# HNRNPA1 Heterogeneous nuclear ribonucleoprotein A1 in Homo sapiens (entries 1 to 271 of 1086)

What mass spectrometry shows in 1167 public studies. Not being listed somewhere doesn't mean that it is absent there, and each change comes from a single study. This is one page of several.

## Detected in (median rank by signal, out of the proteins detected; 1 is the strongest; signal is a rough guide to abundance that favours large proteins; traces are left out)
NBL-S cells [#2 of 3900 (1 study)]
IMR-90 cells [#3 of 7500 (1 study)]
T-ALL cells [#2 of 2100 (1 study)]
Flp-In T-REx 293 cells [#4 of 8300 (1 study)]
B-ALL cells [#2 of 1800 (1 study)]
NLF cells [#3 of 3600 (1 study)]
OV231 cells [#5 of 7200 (1 study)]
medulloblastoma tumor [#12 of 8300 (1 study)]
KM12 cells [#14 of 6700 (1 study)]
A549-ACE2 cells (Homo sapiens with Severe acute respiratory syndrome-related coronavirus) [#14 of 5700 (1 study)]
QBI-293 cells [#16 of 7000 (1 study)]
iPSC-derived podocytes [#13 of 3400 (1 study)]
NCI-H660 cells [#22 of 9500 (1 study)]
CD34+ hematopoietic stem/progenitor cells [#19 of 7000 (1 study)]
OVCAR-3 cells [#20 of 7300 (3 studies, 10 to 93)]
leukemic stem/progenitor cells [#21 of 7800 (1 study)]
A375R cells [#18 of 5600 (1 study)]
HSC-6 cells [#14 of 3200 (1 study)]
iPSC-derived endothelial cells [#21 of 6700 (1 study)]
ChiPS4 cells [#16 of 3900 (1 study)]
MFM223 and MDA-MB-231 cells [#22 of 6900 (1 study)]
iPSC-derived cardiomyocytes [#21 of 6200 (5 studies, 13 to 180)]
HEK293 Flp-In cells [#25 of 8400 (1 study)]
iPSC-derived cardiomyocyte differentiation culture [#18 of 4400 (1 study)]
OMM2.3 cells [#16 of 3300 (1 study)]
SCC-25 cells [#16 of 3300 (1 study)]
mobilized peripheral blood CD34+ cells [#26 of 8300 (1 study)]
trophectoderm-like cells [#27 of 8600 (1 study)]
A2780 cells [#25 of 7300 (3 studies, 23 to 59)]
cortical plate [#15 of 2600 (1 study)]
Ramos cells [#20 of 4500 (3 studies, 19 to 68)]
Huh7 xenograft tumor (Homo sapiens with Mus musculus) [#20 of 4400 (1 study)]
HMC3 cells [#28 of 8200 (1 study)]
Huh7 cells (Homo sapiens with MERS coronavirus) [#26 of 6900 (1 study)]
CuFi-5 cells [#20 of 3700 (1 study)]
BE(2)-C cells [#24 of 5400 (2 studies, 19 to 30)]
pluripotent stem cells [#25 of 5600 (1 study)]
JHOC-5 cells [#28 of 6900 (2 studies, 9 to 47)]
SK-MEL-239 cells [#24 of 4700 (1 study)]
HMy2.C1R cells [#31 of 7700 (1 study)]
medulloblastoma [#31 of 7700 (2 studies, 12 to 50)]
Huh7 cells (Homo sapiens with Severe acute respiratory syndrome coronavirus 2) [#31 of 7600 (1 study)]
SK-N-BE(2) cells [#22 of 3800 (1 study)]
EA.hy926 cells [#32 of 7900 (2 studies, 28 to 36)]
KM12SM cells [#30 of 6700 (1 study)]
IGROV1 cells [#27 of 5200 (1 study)]
Huh7 cells [#32 of 7200 (11 studies, middle half 26 to 72)]
MEG-01 cells [#32 of 7300 (2 studies, 31 to 34)]
SW620 cells [#27 of 5000 (6 studies, 16 to 80)]
acute myeloid leukemia cells [#25 of 4300 (1 study)]
H9 embryonic stem cells [#26 of 4600 (1 study)]
Ewing sarcoma cells [#33 of 7300 (1 study)]
KM12C cells [#32 of 6800 (1 study)]
CD34+ bone marrow cells [#25 of 4100 (1 study)]
SH-SY5Y cells [#33 of 7100 (15 studies, middle half 28 to 54)]
DKFZ-BT40 cells [#30 of 5600 (1 study)]
prostate cancer cells [#36 of 8400 (2 studies, 36 to 37)]
OPM-2 cells [#36 of 8100 (1 study)]
kidney organoids [#25 of 3800 (2 studies, 24 to 26)]
EBC-1 cells [#34 of 7100 (1 study)]
UT-7 cells [#31 of 5900 (1 study)]
induced pluripotent stem cells [#36 of 7700 (15 studies, middle half 24 to 58)]
SK-MEL-2 cells [#34 of 6600 (1 study)]
neural progenitor cells [#32 of 5700 (5 studies, 23 to 200)]
ES-2 cells [#30 of 4800 (1 study)]
HEK293 cells [#36 of 6600 (33 studies, middle half 26 to 66)]
LP-1 cells [#40 of 8100 (1 study)]
iPSC-derived myoblasts [#34 of 5700 (1 study)]
HUVEC [#36 of 6300 (4 studies, 24 to 1800)]
RPMI-8226 cells [#32 of 4900 (3 studies, 23 to 46)]
MDA-MB-435 cells [#21 of 2000 (1 study)]
intermediate monocytes [#30 of 4100 (1 study)]
astrocytes (Homo sapiens with Human immunodeficiency virus 1 with Severe acute respiratory syndrome coronavirus 2) [#35 of 5600 (1 study)]
iPSC-derived cardiac cells [#39 of 6800 (1 study)]
JSQ-3 cells [#27 of 3300 (1 study)]
AML blasts [#34 of 5000 (1 study)]
glioblastoma stem cells [#28 of 3400 (1 study)]
AMO-1 cells [#35 of 5300 (1 study)]
induced hepatocytes [#37 of 5900 (1 study)]
OV81.2 cells [#41 of 7200 (1 study)]
hESC-derived organoids [#41 of 7200 (1 study)]
LN-229 cells [#26 of 2900 (1 study)]
cultured cancer cells [#45 of 8300 (1 study)]
A375 cells [#38 of 5900 (8 studies, middle half 29 to 70)]
RS4;11 cells [#38 of 5800 (1 study)]
OECM-1 cells [#41 of 6700 (1 study)]
K562 cells [#39 of 5900 (21 studies, middle half 20 to 95)]
A549 cells (Homo sapiens with Influenza A virus) [#47 of 8600 (3 studies, 40 to 140)]
HAP1 cells [#43 of 7100 (8 studies, middle half 34 to 74)]
SQ20B cells [#29 of 3200 (1 study)]
HEK293T cells [#39 of 5600 (34 studies, middle half 23 to 94)]
pancreatic cancer cells [#42 of 6300 (3 studies, 14 to 50)]
H460 cells [#43 of 6500 (1 study)]
thymus [#30 of 3100 (1 study)]
KMS-34 cells [#37 of 4700 (1 study)]
2102Ep cells [#31 of 3200 (1 study)]
HEL92.1.7 cells [#42 of 5800 (1 study)]
ventricular zone [#28 of 2600 (1 study)]
OVSAHO cells [#39 of 5000 (1 study)]
SEM cells [#50 of 8100 (1 study)]
HK-2 cells [#38 of 4600 (2 studies, 28 to 49)]
DKFZ-BT66 cells [#43 of 5700 (1 study)]
iPSC-derived neurons [#50 of 7500 (4 studies, 18 to 220)]
colon cancer cells [#45 of 6100 (1 study)]
SeAx cells [#34 of 3500 (1 study)]
H1688 cells [#27 of 2200 (1 study)]
PEO1 cells [#46 of 6300 (1 study)]
HEL cells [#43 of 5500 (1 study)]
KG-1a cells [#45 of 6000 (1 study)]
C-28/I2 cells [#36 of 3800 (1 study)]
keratinocytes [#38 of 4200 (3 studies, 32 to 97)]
UM-UC-3 cells [#38 of 4100 (2 studies, 25 to 51)]
brain organoids (Homo sapiens with Oropouche virus) [#43 of 5200 (1 study)]
stem cell-derived islets [#41 of 4700 (1 study)]
Merkel cell carcinoma xenograft tumor (Homo sapiens with Mus musculus) [#62 of 11000 (1 study)]
pancreatic stellate cells [#39 of 4200 (1 study)]
tumor pericytes [#45 of 5600 (1 study)]
AC16 cells [#48 of 6500 (2 studies, 22 to 75)]
MOLT-4 cells [#43 of 5000 (1 study)]
MV4-11 cells [#47 of 6000 (5 studies, 16 to 220)]
SW480 cells [#49 of 6500 (7 studies, 35 to 160)]
SK-OV-3 cells [#40 of 4400 (2 studies, 23 to 58)]
LGG275 astrocytoma cells [#45 of 5300 (1 study)]
embryonic stem cells [#53 of 7200 (3 studies, 13 to 180)]
DLD-1 cells [#45 of 5200 (6 studies, 31 to 71)]
PSN1 cells [#59 of 8900 (1 study)]
RCC4 cells [#50 of 6300 (1 study)]
D283 Med cells [#62 of 9600 (1 study)]
SUM159PT cells [#52 of 6800 (2 studies, 13 to 92)]
bronchial epithelial cells (Homo sapiens with Severe acute respiratory syndrome-related coronavirus) [#47 of 5400 (1 study)]
OCI-AML5 cells [#49 of 5900 (1 study)]
293T cells (Homo sapiens with Severe acute respiratory syndrome coronavirus 2) [#56 of 7600 (1 study)]
SW1463 cells [#60 of 8600 (1 study)]
SD-1 cells [#49 of 5700 (1 study)]
RPTEC/TERT1 cells [#41 of 4000 (1 study)]
LPS141 cells [#53 of 6600 (1 study)]
N/TERT-1 keratinocytes [#54 of 6900 (1 study)]
293T cells [#57 of 7600 (1 study)]
NIH:OVCAR-3 cells [#46 of 4900 (1 study)]
iPSC-derived cortical neurons [#48 of 5500 (2 studies, 25 to 72)]
U937 cells [#49 of 5400 (6 studies, 27 to 190)]
LNCaP AI cells [#55 of 6700 (1 study)]
metastatic pancreatic ductal adenocarcinoma tumor [#56 of 7000 (1 study)]
PLB-985 cells [#52 of 5900 (1 study)]
OCI-AML2 cells [#49 of 5200 (2 studies, 38 to 60)]
iPSC-derived astrocytes [#56 of 6900 (3 studies, 46 to 250)]
BeWo b30 cells [#43 of 4000 (1 study)]
bronchial epithelial cells (Homo sapiens with Severe acute respiratory syndrome coronavirus 2) [#50 of 5400 (1 study)]
Mast97 cells [#64 of 8700 (1 study)]
SW48 cells [#40 of 3400 (1 study)]
HFF-1 cells (Homo sapiens with Monkeypox virus) [#38 of 3000 (1 study)]
A549-ACE2 cells [#54 of 6000 (2 studies, 17 to 90)]
VM-Cub-1 cells [#34 of 2400 (1 study)]
MAST109 cells [#66 of 8700 (1 study)]
ML-2 cells [#54 of 5800 (1 study)]
T47D cells [#49 of 4800 (5 studies, 47 to 270)]
gastric cancer cell lines [#62 of 7500 (1 study)]
PL-21 cells [#55 of 5700 (1 study)]
SET-2 cells [#56 of 5900 (1 study)]
HCT116 cells [#58 of 6300 (18 studies, middle half 35 to 270)]
MOLM-13 cells [#56 of 5800 (3 studies, 48 to 66)]
SIG-M5 cells [#56 of 5800 (1 study)]
cardiac organoids [#46 of 3900 (1 study)]
OCI-AML3 cells [#53 of 5200 (2 studies, 42 to 64)]
HPNE cells [#52 of 4900 (1 study)]
THP-1 cells (Homo sapiens with Semliki Forest virus) [#52 of 4900 (1 study)]
ERα-CALUX cells [#51 of 4700 (1 study)]
LUHMES cells [#51 of 4700 (2 studies, 29 to 73)]
dentate gyrus [#52 of 4900 (1 study)]
HepG2 cells [#62 of 6700 (15 studies, middle half 29 to 160)]
AML cells [#56 of 5400 (2 studies, 33 to 78)]
cardiac microtissue [#44 of 3300 (1 study)]
EOL-1 cells [#59 of 5900 (1 study)]
N/TERT keratinocytes [#53 of 4700 (1 study)]
Burkitt lymphoma tumor [#54 of 4900 (1 study)]
astrocytes (Homo sapiens with Severe acute respiratory syndrome coronavirus 2) [#58 of 5600 (1 study)]
22Rv1 cells [#55 of 4900 (7 studies, 18 to 450)]
CHLA-266 cells [#41 of 2700 (1 study)]
KCNR cells [#74 of 8700 (1 study)]
HBLAK cells [#39 of 2400 (1 study)]
HPAF-II cells [#56 of 4900 (1 study)]
A549-ACE2 cells (Homo sapiens with Severe acute respiratory syndrome coronavirus 2) [#62 of 6000 (2 studies, 12 to 110)]
myotubes [#56 of 4800 (1 study)]
Jurkat cells [#59 of 5300 (12 studies, middle half 40 to 88)]
MM6 cells [#63 of 5900 (1 study)]
ME-1 cells [#64 of 5800 (1 study)]
MM.1S cells [#64 of 5600 (6 studies, 33 to 250)]
peripheral blood leukemia cells [#64 of 5700 (2 studies, 57 to 71)]
BPH1 cells [#34 of 1600 (1 study)]
Caco-2 cells [#64 of 5700 (4 studies, 19 to 330)]
BxPC-3 cells [#50 of 3300 (3 studies, 50 to 180)]
prostate tumor xenograft [#34 of 1500 (1 study)]
Calu-3 cells [#76 of 7400 (2 studies, 56 to 96)]
BT12 cells [#43 of 2400 (1 study)]
CD4+ CAR-T cells [#64 of 5100 (1 study)]
LNCaP-abl cells [#39 of 1900 (1 study)]
A549 cells (Homo sapiens with Human adenovirus C serotype 5) [#68 of 5600 (1 study)]
HL-60 cells [#56 of 3800 (3 studies, 41 to 68)]
endothelial colony forming cells [#83 of 8300 (1 study)]
proximal tubular epithelial cells [#73 of 6400 (1 study)]
oral squamous cell carcinoma [#62 of 4600 (1 study)]
KURAMOCHI cells [#66 of 5100 (1 study)]
MO3.13 cells [#36 of 1400 (2 studies, 21 to 50)]
cholangiocytes [#82 of 7500 (1 study)]
BT-474 cells [#74 of 6100 (3 studies, 51 to 200)]
NCI-H2030 cells [#75 of 6200 (1 study)]
AC16 cells (Homo sapiens with Severe acute respiratory syndrome coronavirus 2) [#64 of 4400 (1 study)]
umbilical vein endothelial cells [#75 of 5900 (3 studies, 53 to 390)]
pericytes (Homo sapiens with Human immunodeficiency virus 1 with Severe acute respiratory syndrome coronavirus 2) [#79 of 6500 (1 study)]
PANC-1 cells [#72 of 5300 (7 studies, 44 to 200)]
SKM-1 cells [#77 of 6000 (1 study)]
MDA-MB-231 cells [#70 of 4900 (24 studies, middle half 52 to 160)]
pericytes [#81 of 6500 (1 study)]
MIA PaCa-2 cells [#72 of 5100 (9 studies, middle half 61 to 110)]
U1 cells (Homo sapiens with Human immunodeficiency virus 1) [#81 of 6400 (1 study)]
coronary artery endothelial cells [#70 of 4700 (3 studies, 67 to 220)]
MelJuSo cells [#73 of 5000 (2 studies, 45 to 100)]
Mono-Mac-6 cells [#80 of 6000 (1 study)]
CD4+ T cells [#91 of 7700 (3 studies, 8 to 130)]
CaOV3 cells [#74 of 5000 (1 study)]
OVCAR-8 cells [#83 of 6300 (2 studies, 40 to 130)]
KG-1 cells [#81 of 6000 (1 study)]
T cells [#66 of 4000 (5 studies, 29 to 230)]
renal proximal tubular epithelial cells (Homo sapiens with BK polyomavirus) [#91 of 7500 (1 study)]
naive B cells [#45 of 1800 (1 study)]
EGI-1 cells [#81 of 5800 (1 study)]
Caco-2 cells (Homo sapiens with Severe acute respiratory syndrome coronavirus 2) [#77 of 5200 (3 studies, 35 to 270)]
testis [#48 of 2000 (1 study)]
WM-266-4 cells [#54 of 2500 (1 study)]
Ishikawa cells [#91 of 6800 (1 study)]
pericytes (Homo sapiens with Severe acute respiratory syndrome coronavirus 2) [#89 of 6500 (1 study)]
THP-1 cells (Homo sapiens with Mycobacterium marinum) [#61 of 3100 (1 study)]
RPE1 cells [#61 of 3000 (5 studies, 31 to 140)]
transplanted colon organoids [#76 of 4700 (1 study)]
CD8+ T cells [#51 of 2100 (3 studies, 39 to 68)]
renal proximal tubular epithelial cells [#97 of 7500 (1 study)]
MCF10A cells [#89 of 6300 (7 studies, 37 to 140)]
HEK293T cells (Homo sapiens with Human immunodeficiency virus 2) [#32 of 820 (1 study)]
mature monocyte-derived dendritic cells [#69 of 3800 (1 study)]
iPS cells [#65 of 3400 (5 studies, 19 to 88)]
LX-2 cells [#96 of 7300 (2 studies, 87 to 110)]
Kasumi-1 cells [#82 of 5200 (2 studies, 52 to 110)]
urothelial cells (Homo sapiens with BK polyomavirus) [#98 of 7500 (1 study)]
brainstem organoids [#62 of 3000 (1 study)]
HD-MB03 cells [#75 of 4300 (2 studies, 60 to 90)]
Capan-2 cells [#68 of 3600 (2 studies, 66 to 71)]
bone marrow plasma cells [#72 of 3900 (1 study)]
SW1710 cells [#58 of 2500 (1 study)]
Huh-7 Lunet cells [#60 of 2700 (1 study)]
RD cells (Homo sapiens with Enterovirus A71) [#59 of 2600 (1 study)]
aortic smooth muscle cells [#85 of 5300 (1 study)]
Calu-3 cells (Homo sapiens with Severe acute respiratory syndrome coronavirus 2) [#100 of 7400 (4 studies, 88 to 490)]
brain microvascular endothelial cells [#82 of 4900 (5 studies, 76 to 640)]
SUIT-2 cells [#54 of 2100 (1 study)]
monocyte-derived mature dendritic cells (Homo sapiens with Human alphaherpesvirus 1) [#74 of 3900 (1 study)]
HT-29 cells [#100 of 7500 (5 studies, 40 to 160)]
low-grade serous ovarian carcinoma cell lines [#88 of 5500 (1 study)]
stem cell-derived cardiomyocyte aggregates [#75 of 4000 (1 study)]
mature monocyte-derived dendritic cells (Homo sapiens with human herpesvirus 2) [#74 of 3800 (1 study)]
SKOV3-IP1 cells [#95 of 6300 (1 study)]
HaCaT cells [#60 of 2500 (5 studies, 45 to 460)]
LS180 cells [#120 of 11000 (1 study)]
DU145 cells [#94 of 6200 (2 studies, 62 to 130)]
iPSC-derived midbrain progenitor cells [#98 of 6700 (1 study)]
colorectal adenoma [#87 of 5200 (2 studies, 78 to 96)]
pancreatic duct-like organoids [#88 of 5200 (2 studies, 43 to 130)]
monocyte-derived mature dendritic cells (Homo sapiens with Human alphaherpesvirus 2) [#76 of 3900 (1 study)]
SW480 and SW620 cells [#74 of 3700 (1 study)]
mature monocyte-derived dendritic cells (Homo sapiens with human herpesvirus 1) [#76 of 3800 (1 study)]
neurons [#94 of 5800 (1 study)]
glioma stem cells [#100 of 7000 (3 studies, 38 to 1000)]